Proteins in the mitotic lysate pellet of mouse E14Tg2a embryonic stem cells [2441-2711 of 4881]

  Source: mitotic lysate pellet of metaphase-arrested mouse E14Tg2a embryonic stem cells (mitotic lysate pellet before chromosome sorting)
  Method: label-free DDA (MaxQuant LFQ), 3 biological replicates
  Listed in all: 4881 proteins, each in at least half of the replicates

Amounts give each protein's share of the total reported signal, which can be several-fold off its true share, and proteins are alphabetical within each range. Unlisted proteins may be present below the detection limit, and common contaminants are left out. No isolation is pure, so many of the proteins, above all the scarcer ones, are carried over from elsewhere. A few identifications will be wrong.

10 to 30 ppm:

| Symbol | Annotated in |
| --- | --- |
| Abcf3 |  |
| Abt1 | nucleus and nucleolus |
| Adar | cytoplasm and nucleus |
| Adrm1 | cytoplasm and nucleus |
| Aff4 | nucleus and chromosome |
| Afg3l2 | mitochondrion |
| Agap1 | cytoplasm |
| Ak4 | mitochondrion |
| Akap8l | nucleus and pml body |
| Akr7a2 | mitochondrion and Golgi |
| Aldh6a1 | mitochondrion |
| Alms1 | cytoplasm and cytoskeleton |
| Amn | apical cell membrane and cell membrane |
| Arf5 | Golgi and cytoplasm |
| Arih1 | cytoplasm and nucleus |
| Arl14ep | cytoplasm |
| Arl3 | Golgi and cytoplasm |
| Ascc2 | nucleus |
| Asf1a | nucleus and chromosome |
| Aspscr1 | endomembrane system and endoplasmic reticulum |
| Atf7 | nucleus and nucleoplasm |
| Atp2b1 | cell membrane and basolateral cell membrane |
| Atp6ap2 | endoplasmic reticulum and lysosome |
| Baiap2 | cytoplasm and membrane |
| Bccip | nucleus and cytoplasm |
| Bicral |  |
| Blvrb | cytoplasm |
| Bod1l | chromosome |
| Brd7 | nucleus and chromosome |
| Camk2g | sarcoplasmic reticulum membrane |
| Camsap3 | cytoplasm and cytoskeleton |
| Casc3 | cytoplasm and perinuclear region |
| Ccdc12 |  |
| Ccdc137 | chromosome |
| Ccdc77 |  |
| Ccnb2 |  |
| Cdk7 | nucleus and cytoplasm |
| Cdkal1 | endoplasmic reticulum |
| Cdkn2aip | nucleus and nucleoplasm |
| Celf1 | nucleus and cytoplasm |
| Cenpk | nucleus and chromosome |
| Cep85 | cytoplasm and cytoskeleton |
| Cetn2 | cytoplasm and cytoskeleton |
| Cggbp1 | nucleus |
| Chchd4 | mitochondrion |
| Ciao2b | nucleus and cytoplasm |
| Cks1b |  |
| Clasrp | nucleus and nucleoplasm |
| Clptm1 | membrane |
| Cnot11 | cytoplasm and nucleus |
| Cnot2 | cytoplasm and nucleus |
| Cnpy3 | endoplasmic reticulum |
| Cog1 | Golgi |
| Cog2 | Golgi |
| Cops7a | cytoplasm and nucleus |
| Coro2b | cytoplasm and cytoskeleton |
| Cpsf4 | nucleus |
| Crip2 |  |
| Csrp1 | nucleus |
| Cyp51a1 | endoplasmic reticulum and microsome membrane |
| Dars2 | mitochondrion |
| Dcaf7 | cytoplasm and nucleus |
| Dcp1a | cytoplasm and p-body |
| Def6 | cytoplasm and cell membrane |
| Dennd2b | cytoplasm and cell cortex |
| Dhfr | mitochondrion and cytoplasm |
| Dicer1 | cytoplasm |
| Dnd1 | nucleus and cytoplasm |
| Dr1 | nucleus |
| Drap1 | nucleus |
| Drg2 | nucleus and cytoplasm |
| Dynlt1 | Golgi and cytoplasm |
| E2f4 | nucleus |
| Eaf1 | nucleus and cajal body |
| Ecd | cytoplasm and nucleus |
| Echdc2 | mitochondrion |
| Ehd4 | early endosome membrane and recycling endosome membrane |
| Eif2b5 | cytoplasm and cytosol |
| Eif4ebp1 | cytoplasm and nucleus |
| Eml4 | cytoplasm and cytoskeleton |
| Enoph1 | cytoplasm and nucleus |
| Epb41l5 | cytoplasm and cell junction |
| Erc1 | cytoplasm and cytoskeleton |
| Ergic1 | endoplasmic reticulum and Golgi |
| Exoc2 | midbody and midbody ring |
| Exosc5 | nucleus and nucleolus |
| Fam114a2 |  |
| Fam98a |  |
| Fastkd5 | mitochondrion |
| Fcf1 | nucleus and nucleolus |
| Fdft1 | endoplasmic reticulum |
| Fpgs | mitochondrion and cytoplasm |
| Gabarapl2 | cytoplasmic vesicle and autophagosome |
| Galnt2 | Golgi and secreted |
| Gcat | mitochondrion and nucleus |
| Gclc |  |
| Gjb5 | cell membrane and cell junction |
| Glmn |  |
| Glrx5 | mitochondrion |
| Gmppb | cytoplasm |
| Gna11 | cell membrane and cytoplasm |
| Golga3 | cytoplasm and Golgi |
| Golga7 | Golgi |
| Gpn3 |  |
| Gpx4 | mitochondrion and cytoplasm |
| Grhpr |  |
| Grtp1 |  |
| Gtf2b | nucleus and chromosome |
| Guk1 | photoreceptor inner segment and cytoplasm |
| Haus1 | cytoplasm and cytoskeleton |
| Haus7 | cytoplasm and cytoskeleton |
| Hgs | cytoplasm and early endosome membrane |
| Hibch | mitochondrion |
| Hspa1a/Hspa1b | cytoplasm and nucleus |
| Iap |  |
| Icam1 | membrane |
| Itga3 | cell membrane and cell projection |
| Jmjd6 | nucleus and nucleoplasm |
| Kank2 | cytoplasm and mitochondrion |
| Kctd3 | cell membrane |
| Kif1b | cytoplasm and cytoskeleton |
| Lims1 | cell junction and focal adhesion |
| Lsm3 | nucleus |
| Lypla2 | cytoplasm |
| Mafg | nucleus |
| Man2a1 | Golgi |
| Map3k1 |  |
| Mcfd2 | endoplasmic reticulum and Golgi |
| Meaf6 | nucleus and nucleolus |
| Metap2 | cytoplasm |
| Mfge8 | membrane and secreted |
| Mfn1 | mitochondrion |
| Mis18a | nucleus and chromosome |
| Mlec | endoplasmic reticulum |
| Mnat1 | nucleus |
| Mrpl14 | mitochondrion |
| Mrpl17 | mitochondrion |
| Mrpl3 | mitochondrion |
| Mrpl44 | mitochondrion |
| Mrpl47 | mitochondrion |
| Mrpl49 | mitochondrion |
| Mrpl58 | mitochondrion |
| Mrps16 | mitochondrion |
| Mrps2 | mitochondrion |
| Mrps24 | mitochondrion |
| Mtarc2 | mitochondrion and peroxisome |
| Mtcl2 | secreted and cytoplasm |
| Myl9 | cytoplasm and cytoskeleton |
| Naxe | mitochondrion and secreted |
| Ncaph2 | nucleus |
| Ncor1 | nucleus |
| Ncstn | membrane and cytoplasmic vesicle membrane |
| Ndufa13 | mitochondrion and nucleus |
| Ndufa2 | mitochondrion |
| Ndufa9 | mitochondrion |
| Ndufs2 | mitochondrion |
| Ndufs4 | mitochondrion |
| Ndufs5 | mitochondrion |
| Ndufs7 | mitochondrion |
| Nedd1 | cytoplasm and cytoskeleton |
| Nefl | cell projection and axon |
| Nelfb | nucleus |
| Nelfcd | nucleus |
| Nepro | nucleus and nucleolus |
| Neurl4 | cytoplasm and cytoskeleton |
| Nfatc2ip | nucleus and cytoplasm |
| Nipsnap2 | mitochondrion and cytoplasm |
| Nln | mitochondrion and cytoplasm |
| Nqo1 | cytoplasm and cytosol |
| Nsmce2 | nucleus and chromosome |
| Nsun4 | mitochondrion |
| Nt5c3b | cytoplasm |
| Ostf1 | cytoplasm |
| Paat | cytoplasm and mitochondrion |
| Pafah1b2 | cytoplasm |
| Patj | cell junction and tight junction |
| Pcgf6 | nucleus |
| Pdia5 | endoplasmic reticulum |
| Pgm1 | cytoplasm |
| Pgm2 | cytoplasm and cytosol |
| Pgp |  |
| Pgs1 | mitochondrion |
| Pi4ka | cytoplasm and cell membrane |
| Plxna1 | cell membrane |
| Plxnb2 | cell membrane |
| Pold3 | cytoplasm and nucleus |
| Polr1e | nucleus and nucleolus |
| Polr2d | nucleus |
| Ppil4 | nucleus |
| Ppm1a | nucleus and cytoplasm |
| Ppp2r5c | nucleus and chromosome |
| Prdx5 | mitochondrion and cytoplasm |
| Prkaa1 | cytoplasm and nucleus |
| Prkci | cytoplasm and membrane |
| Prmt3 | cytoplasm and cytosol |
| Prpsap1 |  |
| Pum2 | cytoplasm and cytoplasmic granule |
| Purb | nucleus |
| Pus1 | nucleus and cytoplasm |
| Rab3gap2 | cytoplasm and endoplasmic reticulum |
| Rab5c | cell membrane and early endosome membrane |
| Rabggta |  |
| Ranbp9 | cytoplasm and cell membrane |
| Rars2 | mitochondrion |
| Rbm22 | nucleus and cytoplasm |
| Rbm42 | nucleus and cytoplasm |
| Reep5 | endoplasmic reticulum and sarcoplasmic reticulum membrane |
| Rest | nucleus and cytoplasm |
| Ric8a | cytoplasm and cell cortex |
| Riok3 | cytoplasm |
| Rnf114 | cytoplasm and nucleus |
| Rsrc1 | nucleus and cytoplasm |
| Sap30 | nucleus |
| Sars2 | mitochondrion |
| Selenof | endoplasmic reticulum |
| Setdb1 | nucleus and chromosome |
| Sh3bp4 | membrane and clathrin-coated pit |
| Shc1 | cytoplasm and cell junction |
| Skp2 | cytoplasm and nucleus |
| Slc7a1 | cell membrane |
| Smg6 | nucleus and nucleolus |
| Smtn | cytoplasm and cytoskeleton |
| Snrpf | cytoplasm and cytosol |
| Snx6 | early endosome membrane and cytoplasmic vesicle |
| Spen | nucleus |
| Spp1 | secreted |
| Srek1 | nucleus |
| Srp14 | cytoplasm |
| Stam2 | cytoplasm and early endosome membrane |
| Stt3b | endoplasmic reticulum |
| Suv39h2 | nucleus and chromosome |
| Swap70 | cytoplasm and cell membrane |
| Syf2 | nucleus |
| Taf7 | nucleus |
| Tarbp2 | cytoplasm and perinuclear region |
| Tbc1d10b | cytoplasm |
| Tbce | cytoplasm and cytoskeleton |
| Tgs1 | cytoplasm and nucleus |
| Thoc2 | nucleus and cytoplasm |
| Thoc3 | nucleus |
| Tiprl | cytoplasm |
| Tmed2 | cytoplasmic vesicle membrane and cytoplasmic vesicle |
| Tmem131 | membrane |
| Tmem214 | endoplasmic reticulum |
| Tom1 | cytoplasm and endosome membrane |
| Tra2a | nucleus |
| Tsr3 | cytoplasm |
| Tuba1c | cytoplasm and cytoskeleton |
| Tut1 | nucleus and nucleolus |
| Twnk | mitochondrion |
| Txlng | nucleus and cytoplasm |
| Uap1l1 |  |
| Ube2o | cytoplasm and nucleus |
| Ugdh |  |
| Usp19 | endoplasmic reticulum |
| Usp47 | cytoplasm |
| Wdr59 | lysosome |
| Wdr76 |  |
| Wdr82 | nucleus and chromosome |
| Wdtc1 |  |
| Wwp2 | nucleus |
| Xpc | nucleus and chromosome |
| Ylpm1 | nucleus |
| Zbtb8os |  |
| Zc3hc1 | nucleus |
| Zdhhc5 | cell membrane |
| Zmpste24 | endoplasmic reticulum and nucleus |
| Zmym3 | nucleus |
| Znf326 | nucleus |
| Znf518a | nucleus |
| Znf609 | nucleus |